== Methanococcus maripaludis rpo10 (DNA-directed RNA polymerase subunit Rpo10) [Q6LXM4] ==

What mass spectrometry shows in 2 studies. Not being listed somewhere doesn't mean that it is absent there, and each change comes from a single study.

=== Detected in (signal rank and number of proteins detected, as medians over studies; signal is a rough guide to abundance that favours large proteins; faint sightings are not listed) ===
cultured cells  rank 420 of 1200 (2 studies, 390 to 440)
cultured cells (Methanococcus maripaludis with Desulfovibrio vulgaris)  rank 930 of 3000 (1 study)

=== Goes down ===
HR2 coculture sample 1000 vs ancestral coculture, in syntrophic coculture of Methanococcus maripaludis and Desulfovibrio vulgaris: 2.4-fold (n=5)